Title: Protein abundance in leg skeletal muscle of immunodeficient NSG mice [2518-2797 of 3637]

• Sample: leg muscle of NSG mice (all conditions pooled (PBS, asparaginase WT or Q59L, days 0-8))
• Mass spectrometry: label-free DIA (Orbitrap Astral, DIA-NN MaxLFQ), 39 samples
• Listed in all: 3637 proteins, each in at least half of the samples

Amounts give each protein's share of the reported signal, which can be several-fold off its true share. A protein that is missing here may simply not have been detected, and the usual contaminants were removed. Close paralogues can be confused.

2518. C6 – Complement component C6 [E9Q6D8] | 12 ppm, detected in 28 of 39
2519. Thbs1 – Thrombospondin-1 [P35441] | 12 ppm, detected in 32 of 39
2520. Mrpl46 – Large ribosomal subunit protein mL46 [Q9EQI8] | 12 ppm, detected in 33 of 39
2521. Cryzl1 – Quinone oxidoreductase-like protein 1 [Q921W4] | 12 ppm, detected in 36 of 39
2522. Esyt2 – Extended synaptotagmin-2 [Q3TZZ7] | 12 ppm, detected in 37 of 39
2523. Srp72 – Signal recognition particle subunit SRP72 [F8VQC1] | 12 ppm
2524. Pqbp1 – Polyglutamine-binding protein 1 [Q91VJ5] | 12 ppm, detected in 35 of 39
2525. Cert1 – Ceramide transfer protein [Q9EQG9] | 12 ppm, detected in 37 of 39
2526. Zpr1 – Zinc finger protein ZPR1 [Q62384] | 12 ppm, detected in 37 of 39
2527. Abat – 4-aminobutyrate aminotransferase, mitochondrial [P61922] | 12 ppm, detected in 29 of 39
2528. Dmxl2 – DmX-like protein 2 [Q8BPN8] | 12 ppm, detected in 20 of 39
2529. Ddi2 – Protein DDI1 homolog 2 [A2ADY9] | 12 ppm
2530. Mmrn2 – Multimerin-2 [A6H6E2] | 12 ppm, detected in 33 of 39
2531. Nmnat3 – Nicotinamide/nicotinic acid mononucleotide adenylyltransferase 3 [Q99JR6] | 12 ppm
2532. Mapre2 – Microtubule-associated protein RP/EB family member 2 [Q8R001] | 12 ppm
2533. Cand1 – Cullin-associated NEDD8-dissociated protein 1 [Q6ZQ38] | 12 ppm, detected in 33 of 39
2534. Top2b – DNA topoisomerase 2-beta [Q64511] | 12 ppm, detected in 38 of 39
2535. Reep1 – Receptor expression-enhancing protein 1 [Q8BGH4] | 12 ppm, detected in 38 of 39
2536. Mmaa – Methylmalonic aciduria type A homolog, mitochondrial [Q8C7H1] | 12 ppm
2537. Prkcq – Protein kinase C theta type [Q02111] | 12 ppm, detected in 36 of 39
2538. Dus2 – tRNA-dihydrouridine(20) synthase [NAD(P)+]-like [Q9D7B1] | 12 ppm, detected in 29 of 39
2539. Gstt1 – Glutathione S-transferase theta-1 [Q64471] | 12 ppm, detected in 36 of 39
2540. Mrps25 – Small ribosomal subunit protein mS25 [Q9D125] | 12 ppm, detected in 38 of 39
2541. S100a13 – Protein S100-A13 [P97352] | 12 ppm, detected in 36 of 39
2542. Acbd5 – Acyl-CoA-binding domain-containing protein 5 [Q5XG73] | 12 ppm, detected in 35 of 39
2543. Ptpn1 – Tyrosine-protein phosphatase non-receptor type 1 [P35821] | 12 ppm, detected in 38 of 39
2544. Dpp4 – Dipeptidyl peptidase 4 [P28843] | 12 ppm, detected in 34 of 39
2545. Bst2 – Bone marrow stromal antigen 2 [Q8R2Q8] | 12 ppm, detected in 32 of 39
2546. Parp3 – Protein mono-ADP-ribosyltransferase PARP3 [Q3ULW8] | 12 ppm, detected in 34 of 39
2547. Sumf2 – Inactive C-alpha-formylglycine-generating enzyme 2 [Q8BPG6] | 12 ppm, detected in 35 of 39
2548. Gmppa – Mannose-1-phosphate guanylyltransferase regulatory subunit alpha [Q922H4] | 12 ppm, detected in 38 of 39
2549. Synj2bp – Synaptojanin-2-binding protein [Q9D6K5] | 12 ppm, detected in 27 of 39
2550. Polr2h – DNA-directed RNA polymerases I, II, and III subunit RPABC3 [Q923G2] | 12 ppm, detected in 38 of 39
2551. Srrt – Serrate RNA effector molecule homolog [Q99MR6] | 12 ppm
2552. Fkbp7 – Peptidyl-prolyl cis-trans isomerase FKBP7 [O54998] | 12 ppm, detected in 29 of 39
2553. Dkc1 – H/ACA ribonucleoprotein complex subunit DKC1 [Q9ESX5] | 12 ppm
2554. Hcls1 – Hematopoietic lineage cell-specific protein [P49710] | 12 ppm, detected in 31 of 39
2555. Phyh – Phytanoyl-CoA dioxygenase, peroxisomal [O35386] | 12 ppm, detected in 34 of 39
2556. Mocs2 – Molybdopterin synthase catalytic subunit [Q9Z223] | 12 ppm, detected in 38 of 39
2557. Psmg3 – Proteasome assembly chaperone 3 [Q9CZH3] | 12 ppm, detected in 26 of 39
2558. Gusb – Beta-glucuronidase [P12265] | 12 ppm, detected in 34 of 39
2559. Ehd3 – EH domain-containing protein 3 [Q9QXY6] | 12 ppm
2560. Myof – Myoferlin [Q69ZN7] | 12 ppm, detected in 37 of 39
2561. Ctsa – Lysosomal protective protein [P16675] | 12 ppm
2562. Ctnnd1 – Catenin delta-1 [P30999] | 12 ppm, detected in 38 of 39
2563. Osbpl1a – Oxysterol-binding protein-related protein 1 [Q91XL9] | 12 ppm, detected in 34 of 39
2564. Arf6 – ADP-ribosylation factor 6 [P62331] | 12 ppm, detected in 28 of 39
2565. Usp10 – Ubiquitin carboxyl-terminal hydrolase 10 [P52479] | 12 ppm, detected in 38 of 39
2566. Prnp – Major prion protein [P04925] | 12 ppm, detected in 37 of 39
2567. Ube2o – (E3-independent) E2 ubiquitin-conjugating enzyme UBE2O [Q6ZPJ3] | 12 ppm, detected in 36 of 39
2568. Dnaaf10 – Dynein axonemal assembly factor 10 [Q8BGF3] | 12 ppm, detected in 36 of 39
2569. Sema3c – Semaphorin-3C [Q62181] | 12 ppm, detected in 38 of 39
2570. Hbb-bh1 – Hemoglobin subunit beta-H1 [P04444] | 12 ppm, detected in 38 of 39
2571. Ncln – BOS complex subunit NCLN [Q8VCM8] | 12 ppm, detected in 34 of 39
2572. Babam1 – BRISC and BRCA1-A complex member 1 [Q3UI43] | 12 ppm, detected in 36 of 39
2573. Fam114a2 – Protein FAM114A2 [Q8VE88] | 12 ppm, detected in 37 of 39
2574. Aldoc – Fructose-bisphosphate aldolase C [P05063] | 12 ppm, detected in 38 of 39
2575. Fhod1 – FH1/FH2 domain-containing protein 1 [Q6P9Q4] | 12 ppm
2576. Dhrs7 – Dehydrogenase/reductase SDR family member 7 [Q9CXR1] | 12 ppm, detected in 30 of 39
2577. Tbc1d17 – TBC1 domain family member 17 [Q8BYH7] | 12 ppm, detected in 35 of 39
2578. Aamp – Angio-associated migratory cell protein [Q3TJ22] | 12 ppm
2579. Gnl1 – Guanine nucleotide-binding protein-like 1 [P36916] | 12 ppm, detected in 26 of 39
2580. Pld4 – 5'-3' exonuclease PLD4 [Q8BG07] | 12 ppm, detected in 26 of 39
2581. Atxn2 – Ataxin-2 [O70305] | 12 ppm, detected in 36 of 39
2582. Txndc9 – Thioredoxin domain-containing protein 9 [Q9CQ79] | 12 ppm, detected in 32 of 39
2583. Brat1 – Integrator complex assembly factor BRAT1 [Q8C3R1] | 12 ppm, detected in 24 of 39
2584. Kif1b – Kinesin-like protein KIF1B [Q60575] | 12 ppm, detected in 38 of 39
2585. Stam2 – Signal transducing adapter molecule 2 [O88811] | 12 ppm, detected in 38 of 39
2586. Scrib – Protein scribble homolog [Q80U72] | 12 ppm, detected in 32 of 39
2587. Khdrbs1 – KH domain-containing, RNA-binding, signal transduction-associated protein 1 [Q60749] | 12 ppm, detected in 22 of 39
2588. Trim54 – Tripartite motif-containing protein 54 [Q9ERP3] | 12 ppm, detected in 38 of 39
2589. Nop58 – Nucleolar protein 58 [Q6DFW4] | 12 ppm, detected in 33 of 39
2590. Mapk13 – Mitogen-activated protein kinase 13 [Q9Z1B7] | 12 ppm, detected in 30 of 39
2591. Armc1 – Armadillo repeat-containing protein 1 [Q9D7A8] | 12 ppm, detected in 34 of 39
2592. Rbm17 – Splicing factor 45 [Q8JZX4] | 12 ppm, detected in 32 of 39
2593. Flot1 – Flotillin-1 [O08917] | 12 ppm, detected in 38 of 39
2594. Flii – Protein flightless-1 homolog [Q9JJ28] | 12 ppm, detected in 36 of 39
2595. Abcc9 – ATP-binding cassette sub-family C member 9 [P70170] | 12 ppm, detected in 38 of 39
2596. Pfkl – ATP-dependent 6-phosphofructokinase, liver type [P12382] | 12 ppm, detected in 34 of 39
2597. Svs5 – Seminal vesicle secretory protein 5 [P30933] | 11 ppm, detected in 23 of 39
2598. Ddx21 – Nucleolar RNA helicase 2 [Q9JIK5] | 11 ppm, detected in 38 of 39
2599. Eef2k – Eukaryotic elongation factor 2 kinase [O08796] | 11 ppm
2600. Hdhd3 – Haloacid dehalogenase-like hydrolase domain-containing protein 3 [Q9CYW4] | 11 ppm, detected in 36 of 39
2601. Nsdhl – Sterol-4-alpha-carboxylate 3-dehydrogenase, decarboxylating [Q9R1J0] | 11 ppm, detected in 32 of 39
2602. Pdcd6 – Programmed cell death protein 6 [P12815] | 11 ppm, detected in 35 of 39
2603. Tapt1 – Transmembrane anterior posterior transformation protein 1 [Q4VBD2] | 11 ppm, detected in 35 of 39
2604. Ythdf3 – YTH domain-containing family protein 3 [Q8BYK6] | 11 ppm
2605. Prrc1 – Protein PRRC1 [Q3UPH1] | 11 ppm, detected in 34 of 39
2606. Col12a1 – Collagen alpha-1(XII) chain [Q60847] | 11 ppm, detected in 23 of 39
2607. Dnajb12 – DnaJ homolog subfamily B member 12 [Q9QYI4] | 11 ppm, detected in 35 of 39
2608. Cma1 – Chymase [P21844] | 11 ppm, detected in 33 of 39
2609. C1qtnf9 – Complement C1q and tumor necrosis factor-related protein 9 [Q4ZJN1] | 11 ppm, detected in 25 of 39
2610. Copg1 – Coatomer subunit gamma-1 [Q9QZE5] | 11 ppm, detected in 25 of 39
2611. Mtatp6 – ATP synthase F(0) complex subunit a [P00848] | 11 ppm, detected in 36 of 39
2612. Nup93 – Nuclear pore complex protein Nup93 [Q8BJ71] | 11 ppm, detected in 24 of 39
2613. Gstt3 – Glutathione S-transferase theta-3 [Q99L20] | 11 ppm, detected in 30 of 39
2614. Sars2 – Serine--tRNA ligase, mitochondrial [Q9JJL8] | 11 ppm, detected in 38 of 39
2615. Wdr26 – WD repeat-containing protein 26 [Q8C6G8] | 11 ppm
2616. Epb41l3 – Band 4.1-like protein 3 [Q9WV92] | 11 ppm, detected in 28 of 39
2617. Tns2 – Tensin-2 [Q8CGB6] | 11 ppm, detected in 29 of 39
2618. Scn4a – Sodium channel protein type 4 subunit alpha [Q9ER60] | 11 ppm, detected in 34 of 39
2619. FAM120A – Constitutive coactivator of PPAR-gamma-like protein 1 [Q6A0A9] | 11 ppm, detected in 33 of 39
2620. Prpf4 – U4/U6 small nuclear ribonucleoprotein Prp4 [Q9DAW6] | 11 ppm, detected in 32 of 39
2621. Atg3 – Ubiquitin-like-conjugating enzyme ATG3 [Q9CPX6] | 11 ppm
2622. Cc2d1a – Coiled-coil and C2 domain-containing protein 1A [Q8K1A6] | 11 ppm, detected in 33 of 39
2623. Washc2 – WASH complex subunit 2 [Q6PGL7] | 11 ppm, detected in 37 of 39
2624. Nup62 – Nuclear pore glycoprotein p62 [Q63850] | 11 ppm, detected in 36 of 39
2625. Pfdn6 – Prefoldin subunit 6 [Q03958] | 11 ppm, detected in 38 of 39
2626. Cbr3 – Carbonyl reductase [NADPH] 3 [Q8K354] | 11 ppm, detected in 35 of 39
2627. Acot7 – Cytosolic acyl coenzyme A thioester hydrolase [Q91V12] | 11 ppm, detected in 38 of 39
2628. Mprip – Myosin phosphatase Rho-interacting protein [P97434] | 11 ppm, detected in 34 of 39
2629. Neu2 – Sialidase-2 [Q9JMH3] | 11 ppm, detected in 33 of 39
2630. Akt2 – RAC-beta serine/threonine-protein kinase [Q60823] | 11 ppm, detected in 30 of 39
2631. Lsmem1 – Leucine-rich single-pass membrane protein 1 [Q3UQS2] | 11 ppm, detected in 38 of 39
2632. Pitpnb – Phosphatidylinositol transfer protein beta isoform [P53811] | 11 ppm, detected in 33 of 39
2633. Serpina10 – Protein Z-dependent protease inhibitor [Q8R121] | 11 ppm, detected in 32 of 39
2634. Ppp1r27 – Protein phosphatase 1 regulatory subunit 27 [Q9D119] | 11 ppm, detected in 32 of 39
2635. Necap2 – Adaptin ear-binding coat-associated protein 2 [Q9D1J1] | 11 ppm, detected in 31 of 39
2636. Swap70 – Switch-associated protein 70 [Q6A028] | 11 ppm, detected in 35 of 39
2637. Sun2 – SUN domain-containing protein 2 [Q8BJS4] | 11 ppm
2638. Emc7 – Endoplasmic reticulum membrane protein complex subunit 7 [Q9EP72] | 11 ppm, detected in 33 of 39
2639. Serpina3m – Serine protease inhibitor A3M [Q03734] | 11 ppm, detected in 25 of 39
2640. Pygl – Glycogen phosphorylase, liver form [Q9ET01] | 11 ppm, detected in 29 of 39
2641. Mospd1 – Motile sperm domain-containing protein 1 [Q8VEL0] | 11 ppm, detected in 30 of 39
2642. Pam16 – Mitochondrial import inner membrane translocase subunit TIM16 [Q9CQV1] | 11 ppm, detected in 36 of 39
2643. Bicd2 – Protein bicaudal D homolog 2 [Q921C5] | 11 ppm, detected in 33 of 39
2644. Map2k3 – Dual specificity mitogen-activated protein kinase kinase 3 [O09110] | 11 ppm, detected in 37 of 39
2645. Trappc8 – Trafficking protein particle complex 8 [A0A286YCX6] | 11 ppm, detected in 31 of 39
2646. Kng2 – HMW kininogen-II [Q6S9I3] | 11 ppm, detected in 37 of 39
2647. Dnajc9 – DnaJ homolog subfamily C member 9 [Q91WN1] | 11 ppm, detected in 32 of 39
2648. Mark2 – Serine/threonine-protein kinase MARK2 [Q05512] | 11 ppm, detected in 34 of 39
2649. Dnajb6 – DnaJ homolog subfamily B member 6 [O54946] | 11 ppm
2650. Rai14 – Ankycorbin [Q9EP71] | 11 ppm, detected in 30 of 39
2651. Abhd12 – Lysophosphatidylserine lipase ABHD12 [Q99LR1] | 11 ppm, detected in 32 of 39
2652. Tmed4 – Transmembrane emp24 domain-containing protein 4 [Q8R1V4] | 11 ppm, detected in 36 of 39
2653. Mrps9 – Small ribosomal subunit protein uS9m [Q9D7N3] | 11 ppm
2654. Ero1a – ERO1-like protein alpha [Q8R180] | 11 ppm, detected in 35 of 39
2655. Fcgr2 – Low affinity immunoglobulin gamma Fc region receptor II [P08101] | 11 ppm, detected in 31 of 39
2656. Coasy – Bifunctional coenzyme A synthase [Q9DBL7] | 11 ppm, detected in 37 of 39
2657. Erbin – Erbin [Q80TH2] | 11 ppm, detected in 31 of 39
2658. Ephx1 – Epoxide hydrolase 1 [Q9D379] | 11 ppm, detected in 38 of 39
2659. Abhd1 – Protein ABHD1 [Q9QZC8] | 11 ppm, detected in 32 of 39
2660. Smtnl1 – Smoothelin-like protein 1 [Q99LM3] | 11 ppm, detected in 34 of 39
2661. Cobll1 – Cordon-bleu protein-like 1 [Q3UMF0] | 11 ppm, detected in 38 of 39
2662. Rnf214 – RING finger protein 214 [Q8BFU3] | 11 ppm, detected in 36 of 39
2663. Sf3a2 – Splicing factor 3A subunit 2 [Q62203] | 11 ppm
2664. Stard7 – StAR-related lipid transfer protein 7, mitochondrial [Q8R1R3] | 11 ppm, detected in 33 of 39
2665. Dusp28 – Dual specificity phosphatase 28 [Q8BTR5] | 11 ppm
2666. Hm13 – Signal peptide peptidase [Q9D8V0] | 11 ppm, detected in 31 of 39
2667. Nudt8 – Mitochondrial coenzyme A diphosphatase NUDT8 [Q9CR24] | 11 ppm, detected in 32 of 39
2668. Vta1 – Vacuolar protein sorting-associated protein VTA1 homolog [Q9CR26] | 11 ppm, detected in 29 of 39
2669. Mrpl28 – Large ribosomal subunit protein bL28m [Q9D1B9] | 11 ppm, detected in 31 of 39
2670. Aldh16a1 – Aldehyde dehydrogenase family 16 member A1 [Q571I9] | 11 ppm, detected in 37 of 39
2671. Xrcc5 – X-ray repair cross-complementing protein 5 [P27641] | 11 ppm, detected in 37 of 39
2672. Tmsb15b1 – Thymosin beta [A2AF33] | 11 ppm, detected in 27 of 39
2673. Fbxo3 – F-box only protein 3 [Q9DC63] | 11 ppm, detected in 38 of 39
2674. Rnf181 – E3 ubiquitin-protein ligase RNF181 [Q9CY62] | 11 ppm
2675. Uba6 – Ubiquitin-like modifier-activating enzyme 6 [Q8C7R4] | 11 ppm, detected in 37 of 39
2676. Slain2 – SLAIN motif-containing protein 2 [Q8CI08] | 11 ppm
2677. Scarb2 – Lysosome membrane protein 2 [O35114] | 11 ppm, detected in 30 of 39
2678. Irgq – Immunity-related GTPase family Q protein [Q8VIM9] | 11 ppm, detected in 31 of 39
2679. Osbpl6 – Oxysterol-binding protein-related protein 6 [Q8BXR9] | 11 ppm, detected in 35 of 39
2680. Oxld1 – Oxidoreductase-like domain-containing protein 1 [Q9CR10] | 11 ppm, detected in 27 of 39
2681. Ctnna1 – Catenin alpha-1 [P26231] | 11 ppm
2682. Mrps27 – Small ribosomal subunit protein mS27 [Q8BK72] | 11 ppm, detected in 38 of 39
2683. Dmtn – Dematin [Q9WV69] | 11 ppm, detected in 36 of 39
2684. Srp68 – Signal recognition particle subunit SRP68 [Q8BMA6] | 11 ppm, detected in 33 of 39
2685. Lpin1 – Phosphatidate phosphatase LPIN1 [Q91ZP3] | 11 ppm, detected in 36 of 39
2686. Cuedc2 – CUE domain-containing protein 2 [Q9CXX9] | 11 ppm, detected in 36 of 39
2687. Ivns1abp – Influenza virus NS1A-binding protein homolog [Q920Q8] | 11 ppm, detected in 34 of 39
2688. Filip1l – Filamin A-interacting protein 1-like [Q6P6L0] | 11 ppm, detected in 22 of 39
2689. Eef1e1 – Eukaryotic translation elongation factor 1 epsilon-1 [Q9D1M4] | 11 ppm, detected in 31 of 39
2690. Trip11 – Thyroid hormone receptor interactor 11 [E9Q512] | 11 ppm, detected in 36 of 39
2691. Osgep – tRNA N6-adenosine threonylcarbamoyltransferase [Q8BWU5] | 11 ppm, detected in 34 of 39
2692. Stx4 – Syntaxin-4 [P70452] | 11 ppm, detected in 36 of 39
2693. Ahcyl2 – Putative adenosylhomocysteinase 3 [Q68FL4] | 11 ppm, detected in 29 of 39
2694. Timm10b – Mitochondrial import inner membrane translocase subunit Tim10 B [Q9WV96] | 11 ppm, detected in 33 of 39
2695. Fmo1 – Flavin-containing monooxygenase 1 [P50285] | 10 ppm, detected in 33 of 39
2696. Snrnp40 – U5 small nuclear ribonucleoprotein 40 kDa protein [Q6PE01] | 10 ppm, detected in 36 of 39
2697. Rangap1 – Ran GTPase-activating protein 1 [P46061] | 10 ppm, detected in 28 of 39
2698. Lsm14a – Protein LSM14 homolog A [Q8K2F8] | 10 ppm, detected in 32 of 39
2699. Ufc1 – Ubiquitin-fold modifier-conjugating enzyme 1 [Q9CR09] | 10 ppm, detected in 30 of 39
2700. Lyrm7 – Complex III assembly factor LYRM7 [Q9DA03] | 10 ppm, detected in 29 of 39
2701. Mrps34 – Small ribosomal subunit protein mS34 [Q9JIK9] | 10 ppm, detected in 28 of 39
2702. Q8WUR0 – Protein C19orf12 homolog | 10 ppm, detected in 37 of 39
2703. Slc29a1 – Equilibrative nucleoside transporter 1 [Q9JIM1] | 10 ppm, detected in 29 of 39
2704. Ankrd17 – Ankyrin repeat domain-containing protein 17 [Q99NH0] | 10 ppm, detected in 34 of 39
2705. Srpra – Signal recognition particle receptor subunit alpha [Q9DBG7] | 10 ppm
2706. Hs1bp3 – HCLS1-binding protein 3 [Q3TC93] | 10 ppm, detected in 33 of 39
2707. Prpf40a – Pre-mRNA-processing factor 40 homolog A [Q9R1C7] | 10 ppm, detected in 27 of 39
2708. Rela – Transcription factor p65 [Q04207] | 10 ppm, detected in 29 of 39
2709. Gipc1 – PDZ domain-containing protein GIPC1 [Q9Z0G0] | 10 ppm, detected in 36 of 39
2710. Rnf123 – E3 ubiquitin-protein ligase RNF123 [Q5XPI3] | 10 ppm, detected in 37 of 39
2711. Wasf2 – Actin-binding protein WASF2 [Q8BH43] | 10 ppm, detected in 38 of 39
2712. Nceh1 – Neutral cholesterol ester hydrolase 1 [Q8BLF1] | 10 ppm, detected in 36 of 39
2713. Impdh1 – Inosine-5'-monophosphate dehydrogenase 1 [P50096] | 10 ppm, detected in 35 of 39
2714. Otud4 – OTU domain-containing protein 4 [B2RRE7] | 10 ppm, detected in 37 of 39
2715. Ntan1 – Protein N-terminal asparagine amidohydrolase [Q64311] | 10 ppm, detected in 34 of 39
2716. Oard1 – ADP-ribose glycohydrolase OARD1 [Q8R5F3] | 10 ppm, detected in 36 of 39
2717. Nup43 – Nucleoporin Nup43 [P59235] | 10 ppm, detected in 35 of 39
2718. Gopc – Golgi-associated PDZ and coiled-coil motif-containing protein [Q8BH60] | 10 ppm, detected in 28 of 39
2719. Prkca – Protein kinase C alpha type [P20444] | 10 ppm, detected in 38 of 39
2720. Dnajc2 – DnaJ homolog subfamily C member 2 [P54103] | 10 ppm, detected in 32 of 39
2721. Alpl – Alkaline phosphatase, tissue-nonspecific isozyme [P09242] | 10 ppm, detected in 38 of 39
2722. Scn2a – Sodium channel protein type 2 subunit alpha [B1AWN6] | 10 ppm, detected in 33 of 39
2723. Cyb5b – Cytochrome b5 type B [Q9CQX2] | 10 ppm, detected in 32 of 39
2724. Phyhd1 – Phytanoyl-CoA dioxygenase domain-containing protein 1 [Q9DB26] | 10 ppm, detected in 25 of 39
2725. Pelo – Protein pelota homolog [Q80X73] | 10 ppm, detected in 38 of 39
2726. Xrcc1 – DNA repair protein XRCC1 [Q60596] | 10 ppm, detected in 35 of 39
2727. Plekho2 – Pleckstrin homology domain-containing family O member 2 [Q8K124] | 10 ppm, detected in 30 of 39
2728. Tiprl – TIP41-like protein [Q8BH58] | 10 ppm, detected in 30 of 39
2729. Smu1 – WD40 repeat-containing protein SMU1 [Q3UKJ7] | 10 ppm, detected in 38 of 39
2730. Cspg4 – Chondroitin sulfate proteoglycan 4 [Q8VHY0] | 10 ppm, detected in 29 of 39
2731. C1qb – Complement C1q subcomponent subunit B [P14106] | 10 ppm, detected in 24 of 39
2732. Steap4 – Metalloreductase STEAP4 [Q923B6] | 10 ppm, detected in 29 of 39
2733. Ccdc25 – Coiled-coil domain-containing protein 25 [Q78PG9] | 10 ppm, detected in 28 of 39
2734. Kpna6 – Importin subunit alpha-7 [O35345] | 10 ppm, detected in 36 of 39
2735. Tfeb – Transcription factor EB [Q9R210] | 10 ppm, detected in 33 of 39
2736. Eno2 – Gamma-enolase [P17183] | 10 ppm, detected in 23 of 39
2737. Cmas – N-acylneuraminate cytidylyltransferase [Q99KK2] | 10 ppm
2738. Pigu – GPI-anchor transamidase component PIGU [Q8K358] | 10 ppm, detected in 22 of 39
2739. Cav2 – Caveolin-2 [Q9WVC3] | 10 ppm, detected in 22 of 39
2740. Hmga1 – High mobility group protein HMG-I/HMG-Y [P17095] | 10 ppm, detected in 33 of 39
2741. Nudt12 – NAD-capped RNA hydrolase NUDT12 [Q9DCN1] | 10 ppm, detected in 36 of 39
2742. Gclm – Glutamate--cysteine ligase regulatory subunit [O09172] | 10 ppm, detected in 22 of 39
2743. Hdac2 – Histone deacetylase 2 [P70288] | 10 ppm, detected in 29 of 39
2744. Psme3 – Proteasome activator complex subunit 3 [P61290] | 9.9 ppm, detected in 38 of 39
2745. Uqcc2 – Ubiquinol-cytochrome c reductase complex assembly factor 2 [Q9CQY6] | 9.9 ppm, detected in 28 of 39
2746. C4bpa – C4b-binding protein [P08607] | 9.9 ppm
2747. Specc1l – Cytospin-A [Q2KN98] | 9.9 ppm
2748. Icam1 – Intercellular adhesion molecule 1 [P13597] | 9.9 ppm, detected in 30 of 39
2749. Mrpl11 – Large ribosomal subunit protein uL11m [Q9CQF0] | 9.9 ppm, detected in 36 of 39
2750. Hmgn5 – High mobility group nucleosome-binding domain-containing protein 5 [Q9JL35] | 9.9 ppm, detected in 37 of 39
2751. Gnl3 – Guanine nucleotide-binding protein-like 3 [Q8CI11] | 9.9 ppm, detected in 22 of 39
2752. Sntb2 – Beta-2-syntrophin [Q61235] | 9.8 ppm, detected in 27 of 39
2753. Aox1 – Aldehyde oxidase 1 [O54754] | 9.8 ppm, detected in 33 of 39
2754. Mtif2 – Translation initiation factor IF-2, mitochondrial [Q91YJ5] | 9.8 ppm, detected in 38 of 39
2755. Cstf2 – Cleavage stimulation factor subunit 2 [Q8BIQ5] | 9.8 ppm, detected in 32 of 39
2756. Evi5l – Ecotropic viral integration site 5 like [H3BKQ3] | 9.8 ppm, detected in 27 of 39
2757. Rdh14 – Retinol dehydrogenase 14 [Q9ERI6] | 9.8 ppm, detected in 32 of 39
2758. Slirp – SRA stem-loop-interacting RNA-binding protein, mitochondrial [Q9D8T7] | 9.8 ppm, detected in 25 of 39
2759. Ptprm – Receptor-type tyrosine-protein phosphatase mu [P28828] | 9.8 ppm, detected in 31 of 39
2760. Scfd1 – Sec1 family domain-containing protein 1 [Q8BRF7] | 9.8 ppm
2761. Scn1b – Sodium channel regulatory subunit beta-1 [P97952] | 9.8 ppm, detected in 28 of 39
2762. Sart1 – U4/U6.U5 tri-snRNP-associated protein 1 [Q9Z315] | 9.8 ppm, detected in 28 of 39
2763. Ap1g1 – AP-1 complex subunit gamma-1 [P22892] | 9.8 ppm, detected in 34 of 39
2764. Ifi205a – Interferon-activable protein 205-A [Q8CGE8] | 9.8 ppm, detected in 35 of 39
2765. Wdsub1 – WD repeat, SAM and U-box domain-containing protein 1 [Q9D0I6] | 9.7 ppm
2766. Top1 – DNA topoisomerase 1 [Q04750] | 9.7 ppm, detected in 29 of 39
2767. Tomm34 – Mitochondrial import receptor subunit TOM34 [Q9CYG7] | 9.7 ppm, detected in 38 of 39
2768. Rer1 – Protein RER1 [Q9CQU3] | 9.7 ppm, detected in 28 of 39
2769. Atp6v0d1 – V-type proton ATPase subunit d 1 [P51863] | 9.7 ppm, detected in 33 of 39
2770. Trappc1 – Trafficking protein particle complex subunit 1 [Q5NCF2] | 9.7 ppm, detected in 32 of 39
2771. Mrpl17 – Large ribosomal subunit protein bL17m [Q9D8P4] | 9.7 ppm, detected in 31 of 39
2772. Maea – E3 ubiquitin-protein transferase MAEA [Q4VC33] | 9.7 ppm, detected in 25 of 39
2773. Srpk2 – SRSF protein kinase 2 [O54781] | 9.7 ppm, detected in 34 of 39
2774. Mrpl27 – Large ribosomal subunit protein bL27m [Q99N92] | 9.7 ppm, detected in 25 of 39
2775. Q5EBG8 – Uncharacterized protein C1orf50 homolog | 9.7 ppm, detected in 33 of 39
2776. Atp2b4 – Plasma membrane calcium-transporting ATPase 4 [Q6Q477] | 9.7 ppm, detected in 22 of 39
2777. Icoslg – ICOS ligand [Q9JHJ8] | 9.7 ppm, detected in 32 of 39
2778. Ltbp4 – Latent-transforming growth factor beta-binding protein 4 [Q8K4G1] | 9.6 ppm, detected in 29 of 39
2779. Capg – Macrophage-capping protein [P24452] | 9.6 ppm, detected in 36 of 39
2780. Nup214 – Nuclear pore complex protein Nup214 [Q80U93] | 9.6 ppm, detected in 38 of 39
2781. Larp4 – La-related protein 4 [Q8BWW4] | 9.6 ppm, detected in 34 of 39
2782. Ppp2r5a – Serine/threonine-protein phosphatase 2A 56 kDa regulatory subunit alpha isoform [Q6PD03] | 9.6 ppm, detected in 29 of 39
2783. Sbf1 – Myotubularin-related protein 5 [Q6ZPE2] | 9.6 ppm, detected in 24 of 39
2784. Ckap4 – Cytoskeleton-associated protein 4 [Q8BMK4] | 9.6 ppm, detected in 26 of 39
2785. Rbm39 – RNA-binding protein 39 [Q8VH51] | 9.6 ppm, detected in 26 of 39
2786. Drg2 – Developmentally-regulated GTP-binding protein 2 [Q9QXB9] | 9.5 ppm, detected in 27 of 39
2787. Adss2 – Adenylosuccinate synthetase isozyme 2 [P46664] | 9.5 ppm, detected in 25 of 39
2788. Tnrc6b – Trinucleotide repeat-containing gene 6B protein [Q8BKI2] | 9.5 ppm, detected in 25 of 39
2789. Minpp1 – Multiple inositol polyphosphate phosphatase 1 [Q9Z2L6] | 9.5 ppm, detected in 33 of 39
2790. Mpp3 – MAGUK p55 subfamily member 3 [O88910] | 9.5 ppm, detected in 34 of 39
2791. Epb42 – Protein 4.2 [P49222] | 9.5 ppm, detected in 23 of 39
2792. Ap3b1 – AP-3 complex subunit beta-1 [Q9Z1T1] | 9.5 ppm, detected in 27 of 39
2793. Syap1 – Synapse-associated protein 1 [Q9D5V6] | 9.5 ppm, detected in 37 of 39
2794. Tjp2 – Tight junction protein 2 [Q9Z0U1] | 9.5 ppm, detected in 29 of 39
2795. C8g – Complement component C8 gamma chain [Q8VCG4] | 9.5 ppm, detected in 31 of 39
2796. Tmed1 – Transmembrane emp24 domain-containing protein 1 [Q3V009] | 9.5 ppm, detected in 37 of 39
2797. Lyrm4 – LYR motif-containing protein 4 [Q8K215] | 9.5 ppm, detected in 37 of 39